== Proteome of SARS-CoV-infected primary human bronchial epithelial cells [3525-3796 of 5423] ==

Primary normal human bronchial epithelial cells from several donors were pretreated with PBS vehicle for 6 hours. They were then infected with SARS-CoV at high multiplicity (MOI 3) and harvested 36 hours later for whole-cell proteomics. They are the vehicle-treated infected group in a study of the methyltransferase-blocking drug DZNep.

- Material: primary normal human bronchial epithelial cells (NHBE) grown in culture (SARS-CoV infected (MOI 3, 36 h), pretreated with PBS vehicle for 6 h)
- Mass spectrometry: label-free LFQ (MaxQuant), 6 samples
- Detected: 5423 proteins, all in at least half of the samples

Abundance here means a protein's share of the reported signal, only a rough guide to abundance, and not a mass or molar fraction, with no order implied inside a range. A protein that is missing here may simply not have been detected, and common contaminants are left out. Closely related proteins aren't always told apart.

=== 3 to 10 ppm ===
- AATF Protein AATF
- ACOT11 Acyl-coenzyme A thioesterase 11
- ACSF3 Malonate--CoA ligase ACSF3, mitochondrial
- ADAM8 Disintegrin and metalloproteinase domain-containing protein 8
- AKAP17A A-kinase anchor protein 17A
- ALDH6A1 Methylmalonate-semialdehyde/malonate-semialdehyde dehydrogenase [acylating], mitochondrial
- ALG13 UDP-N-acetylglucosamine transferase subunit ALG13
- ANAPC7 Anaphase-promoting complex subunit 7
- ARFGEF2 Brefeldin A-inhibited guanine nucleotide-exchange protein 2
- ARHGAP12 Rho GTPase-activating protein 12
- ARMH3 Armadillo-like helical domain-containing protein 3
- ARVCF Splicing regulator ARVCF
- ASAP1 Arf-GAP with SH3 domain, ANK repeat and PH domain-containing protein 1
- ATG7 Ubiquitin-like modifier-activating enzyme ATG7
- ATP12A Potassium-transporting ATPase alpha chain 2
- ATP2C1 Calcium-transporting ATPase type 2C member 1
- BABAM2 BRISC and BRCA1-A complex member 2
- BACC1 BPTF-associated chromatin complex component 1
- BAK1 Bcl-2 homologous antagonist/killer
- BET1 BET1 homolog
- BIN1 Myc box-dependent-interacting protein 1
- BORCS6 BLOC-1-related complex subunit 6
- BRD4 Bromodomain-containing protein 4
- C1orf50 Uncharacterized protein C1orf50
- C6orf120 UPF0669 protein C6orf120
- CBR3 Carbonyl reductase [NADPH] 3
- CBX5 Chromobox protein homolog 5
- CCDC86 Coiled-coil domain-containing protein 86
- CD276 CD276 antigen
- CDC73 Parafibromin
- CHLSN Protein cholesin
- CHMP3 Charged multivesicular body protein 3
- CIRBP Cold-inducible RNA-binding protein
- CLCC1 Chloride channel CLIC-like protein 1
- CLCN7 H(+)/Cl(-) exchange transporter 7
- CMBL Carboxymethylenebutenolidase homolog
- COG6 Conserved oligomeric Golgi complex subunit 6
- COMMD1 COMM domain-containing protein 1
- COMMD3 COMM domain-containing protein 3
- COX20 Cytochrome c oxidase assembly protein COX20, mitochondrial
- COX6B1 Cytochrome c oxidase subunit 6B1
- COX7C Cytochrome c oxidase subunit 7C, mitochondrial
- CRAT Carnitine O-acetyltransferase
- CRELD2 Protein disulfide isomerase CRELD2
- CRIP1 Cysteine-rich protein 1
- CTIF CBP80/20-dependent translation initiation factor
- CYBA Cytochrome b-245 light chain
- CYP4F11/CYP4F2 Cytochrome P450 4F11
- DCAF8 DDB1- and CUL4-associated factor 8
- DDX24 ATP-dependent RNA helicase DDX24
- DDX52 Probable ATP-dependent RNA helicase DDX52
- DDX56 Probable ATP-dependent RNA helicase DDX56
- DEGS1 Sphingolipid delta(4)-desaturase DES1
- DGKH Diacylglycerol kinase eta
- DHRS9 Dehydrogenase/reductase SDR family member 9
- DNAJB12 DnaJ homolog subfamily B member 12
- DOCK1 Dedicator of cytokinesis protein 1
- DPM3 Dolichol-phosphate mannosyltransferase subunit 3
- DPP8 Dipeptidyl peptidase 8
- DUS2 tRNA-dihydrouridine(20) synthase [NAD(P)+]-like
- DUSP12 Dual specificity protein phosphatase 12
- DUT Deoxyuridine 5'-triphosphate nucleotidohydrolase, mitochondrial
- EDEM3 ER degradation-enhancing alpha-mannosidase-like protein 3
- EHD3 EH domain-containing protein 3
- EIF2B1 Translation initiation factor eIF2B subunit alpha
- EMC3 ER membrane protein complex subunit 3
- ENY2 Transcription and mRNA export factor ENY2
- EPB41L4B Band 4.1-like protein 4B
- ERF ETS domain-containing transcription factor ERF
- EXOSC3 Exosome complex component RRP40
- EXOSC6 Exosome complex component MTR3
- FAM83F Protein FAM83F
- FAT2 Protocadherin Fat 2
- FHIP2A FHF complex subunit HOOK interacting protein 2A
- FIP1L1 Pre-mRNA 3'-end-processing factor FIP1
- FKBP11 Peptidyl-prolyl cis-trans isomerase FKBP11
- FKBP14 Peptidyl-prolyl cis-trans isomerase FKBP14
- FLNC Filamin-C
- FOCAD Focadhesin
- FPGS Folylpolyglutamate synthase, mitochondrial
- FTSJ1 tRNA (cytidine(32)/guanosine(34)-2'-O)-methyltransferase
- FUCA2 Plasma alpha-L-fucosidase
- FUT3/FUT5/FUT6 3-galactosyl-N-acetylglucosaminide 4-alpha-L-fucosyltransferase FUT3
- FXN Frataxin, mitochondrial
- GAB1 GRB2-associated-binding protein 1
- GATAD2B Transcriptional repressor p66-beta
- GCC1 GRIP and coiled-coil domain-containing protein 1
- GET4 Golgi to ER traffic protein 4 homolog
- GGPS1 Geranylgeranyl pyrophosphate synthase
- GHITM Growth hormone-inducible transmembrane protein
- GJA1 Gap junction alpha-1 protein
- GLA Alpha-galactosidase A
- GLMP Glycosylated lysosomal membrane protein
- GNAI1 Guanine nucleotide-binding protein G(i) subunit alpha-1
- GOLM1 Golgi membrane protein 1
- GOSR1 Golgi SNAP receptor complex member 1
- GPR107 Protein GPR107
- GTF2E1 General transcription factor IIE subunit 1
- GTF3C3 General transcription factor 3C polypeptide 3
- GTF3C5 General transcription factor 3C polypeptide 5
- HCAR3/HCAR2 Hydroxycarboxylic acid receptor 3
- HDAC2 Histone deacetylase 2
- HECTD3 E3 ubiquitin-protein ligase HECTD3
- HS2ST1 Heparan sulfate 2-O-sulfotransferase 1
- HSD11B1 11-beta-hydroxysteroid dehydrogenase 1
- HYI Putative hydroxypyruvate isomerase
- INPP5K Inositol polyphosphate 5-phosphatase K
- INTS13 Integrator complex subunit 13
- IRS2 Insulin receptor substrate 2
- ITFG1 T-cell immunomodulatory protein
- ITM2B Integral membrane protein 2B
- JAG1 Protein jagged-1
- JMJD6 Bifunctional arginine demethylase and lysyl-hydroxylase JMJD6
- JUNB Transcription factor JunB
- KIAA2013 Uncharacterized protein KIAA2013
- KLC4 Kinesin light chain 4
- LARS2 Leucine--tRNA ligase, mitochondrial
- LBH Protein LBH
- LDAF1 Lipid droplet assembly factor 1
- LHPP Phospholysine phosphohistidine inorganic pyrophosphate phosphatase
- LMAN2L VIP36-like protein
- LSM4 U6 snRNA-associated Sm-like protein LSm4
- MAD1L1 Mitotic spindle assembly checkpoint protein MAD1
- MAIP1 m-AAA protease-interacting protein 1, mitochondrial
- MECR Enoyl-[acyl-carrier-protein] reductase, mitochondrial
- MED15 Mediator of RNA polymerase II transcription subunit 15
- METTL1 tRNA (guanine-N(7)-)-methyltransferase
- MICAL2 [F-actin]-monooxygenase MICAL2
- MICU2 Calcium uptake protein 2, mitochondrial
- MINDY1 Ubiquitin carboxyl-terminal hydrolase MINDY-1
- MIOS GATOR2 complex protein MIOS
- MKRN2 E3 ubiquitin-protein ligase makorin-2
- MLST8 Target of rapamycin complex subunit LST8
- MOSPD2 Motile sperm domain-containing protein 2
- MRPL14 Large ribosomal subunit protein uL14m
- MRPL16 Large ribosomal subunit protein uL16m
- MRPL58 Large ribosomal subunit protein mL62
- MRPS10 Small ribosomal subunit protein uS10m
- MRPS18A Large ribosomal subunit protein mL66
- MRPS26 Small ribosomal subunit protein mS26
- MRPS6 Small ribosomal subunit protein bS6m
- MTCH1 Mitochondrial carrier homolog 1
- MYL9 Myosin regulatory light polypeptide 9
- NDUFA2 NADH dehydrogenase [ubiquinone] 1 alpha subcomplex subunit 2
- NDUFAF7 Protein arginine methyltransferase NDUFAF7, mitochondrial
- NDUFB7 NADH dehydrogenase [ubiquinone] 1 beta subcomplex subunit 7
- NKRF NF-kappa-B-repressing factor
- NME7 Nucleoside diphosphate kinase homolog 7
- NOMO1 BOS complex subunit NOMO1
- NOP16 Nucleolar protein 16
- NOP53 Ribosome biogenesis protein NOP53
- NQO2 Ribosyldihydronicotinamide dehydrogenase [quinone]
- NRBP2 Nuclear receptor-binding protein 2
- NUDT16 U8 snoRNA-decapping enzyme
- NXF1 Nuclear RNA export factor 1
- OAS1 2'-5'-oligoadenylate synthase 1
- OCRL Inositol polyphosphate 5-phosphatase OCRL
- OPLAH 5-oxoprolinase
- OSBPL11 Oxysterol-binding protein-related protein 11
- OXLD1 Oxidoreductase-like domain-containing protein 1
- PALS2 Protein PALS2
- PCCA Propionyl-CoA carboxylase alpha chain, mitochondrial
- PIGK GPI-anchor transamidase
- PIK3R2 Phosphatidylinositol 3-kinase regulatory subunit beta
- PIN4 Peptidyl-prolyl cis-trans isomerase NIMA-interacting 4
- PISD Phosphatidylserine decarboxylase proenzyme, mitochondrial
- PLCD3 1-phosphatidylinositol 4,5-bisphosphate phosphodiesterase delta-3
- PLEKHF2 Pleckstrin homology domain-containing family F member 2
- PLEKHM2 Pleckstrin homology domain-containing family M member 2
- POLR1D DNA-directed RNA polymerases I and III subunit RPAC2
- PPIE Peptidyl-prolyl cis-trans isomerase E
- PPP1R21 Protein phosphatase 1 regulatory subunit 21
- PPP2R5A Serine/threonine-protein phosphatase 2A 56 kDa regulatory subunit alpha isoform
- PPP4R3A Serine/threonine-protein phosphatase 4 regulatory subunit 3A
- PRCC Proline-rich protein PRCC
- PRXL2A Peroxiredoxin-like 2A
- PSEN1 Presenilin-1
- PTP4A1/PTP4A2 Protein tyrosine phosphatase type IVA 1
- PTRH1 Peptidyl-tRNA hydrolase
- PUS1 Pseudouridylate synthase 1 homolog
- QTRT2 Queuine tRNA-ribosyltransferase accessory subunit 2
- RAB2B Ras-related protein Rab-2B
- RABEP2 Rab GTPase-binding effector protein 2
- RABGEF1 Rab5 GDP/GTP exchange factor
- RANBP9 Ran-binding protein 9
- RBM28 RNA-binding protein 28
- RDH14 Retinol dehydrogenase 14
- REEP4 Receptor expression-enhancing protein 4
- RHEB GTP-binding protein Rheb
- RILPL1 RILP-like protein 1
- RING1 E3 ubiquitin-protein ligase RING1
- RNF20 E3 ubiquitin-protein ligase BRE1A
- RPP30 Ribonuclease P protein subunit p30
- RPTOR Regulatory-associated protein of mTOR
- RRP1B Ribosomal RNA processing protein 1 homolog B
- SASH1 SAM and SH3 domain-containing protein 1
- SCAF8 SR-related and CTD-associated factor 8
- SCPEP1 Retinoid-inducible serine carboxypeptidase
- SCRN3 Secernin-3
- SCYL1 N-terminal kinase-like protein
- SEC14L1 SEC14-like protein 1
- SELENOO Protein adenylyltransferase SelO, mitochondrial
- SELENOT Thioredoxin reductase-like selenoprotein T
- SEMA4B Semaphorin-4B
- SETD3 Actin-histidine N-methyltransferase
- SH3D19 SH3 domain-containing protein 19
- SHARPIN Sharpin
- SIAE Sialate O-acetylesterase
- SLC11A2 Natural resistance-associated macrophage protein 2
- SLC7A1 High affinity cationic amino acid transporter 1
- SMG1 Serine/threonine-protein kinase SMG1
- SMG8 Nonsense-mediated mRNA decay factor SMG8
- SNX15 Sorting nexin-15
- SNX4 Sorting nexin-4
- SORBS2 Sorbin and SH3 domain-containing protein 2
- SOX8/SOX9 Transcription factor SOX-8
- SPAG1 Sperm-associated antigen 1
- SPCS3 Signal peptidase complex subunit 3
- SPINK5 Serine protease inhibitor Kazal-type 5
- SRSF6 Serine/arginine-rich splicing factor 6
- SSU72 RNA polymerase II subunit A C-terminal domain phosphatase SSU72
- SULT1A1/SULT1A2 Sulfotransferase 1A1
- SYNRG Synergin gamma
- SYTL1 Synaptotagmin-like protein 1
- TARBP2 RISC-loading complex subunit TARBP2
- TBC1D15 TBC1 domain family member 15
- TBC1D2B TBC1 domain family member 2B
- TCEA1 Transcription elongation factor A protein 1
- TELO2 Telomere length regulation protein TEL2 homolog
- TEX264 Testis-expressed protein 264
- TFAM Transcription factor A, mitochondrial
- TFE3 Transcription factor E3
- TFPI2 Tissue factor pathway inhibitor 2
- TGOLN2 Trans-Golgi network integral membrane protein 2
- THBD Thrombomodulin
- THEMIS2 Protein THEMIS2
- THOC2 THO complex subunit 2
- THUMPD3 tRNA (guanine(6)-N(2))-methyltransferase THUMP3
- TLE3 Transducin-like enhancer protein 3
- TM9SF1 Transmembrane 9 superfamily member 1
- TMCO3 Transmembrane and coiled-coil domain-containing protein 3
- TMEM179B Transmembrane protein 179B
- TMF1 TATA element modulatory factor
- TNFAIP8 Tumor necrosis factor alpha-induced protein 8
- TRIM32 E3 ubiquitin-protein ligase TRIM32
- TRPM4 Transient receptor potential cation channel subfamily M member 4
- TSPAN14 Tetraspanin-14
- TTC4 Tetratricopeptide repeat protein 4
- TUBGCP3 Gamma-tubulin complex component 3
- TXLNG Gamma-taxilin
- UBE2B Ubiquitin-conjugating enzyme E2 B
- UBE2J1 Ubiquitin-conjugating enzyme E2 J1
- UBE2Q1 Ubiquitin-conjugating enzyme E2 Q1
- UBL7 Ubiquitin-like protein 7
- UBR5 E3 ubiquitin-protein ligase UBR5
- UHRF1 E3 ubiquitin-protein ligase UHRF1
- UPF2 Regulator of nonsense transcripts 2
- USP19 Ubiquitin carboxyl-terminal hydrolase 19
- USP25 Ubiquitin carboxyl-terminal hydrolase 25
- WDR36 WD repeat-containing protein 36
- WDR6 tRNA (34-2'-O)-methyltransferase regulator WDR6
- WWTR1 WW domain-containing transcription regulator protein 1
- XAB2 Pre-mRNA-splicing factor SYF1
- XIAP E3 ubiquitin-protein ligase XIAP
- XPNPEP3 Xaa-Pro aminopeptidase 3
- YIF1B Protein YIF1B
- YIPF6 Protein YIPF6
- YTHDC2 3'-5' RNA helicase YTHDC2
- ZCCHC8 Zinc finger CCHC domain-containing protein 8
- ZFYVE1 Zinc finger FYVE domain-containing protein 1
- ZNF579 Zinc finger protein 579
- ZNFX1 NFX1-type zinc finger-containing protein 1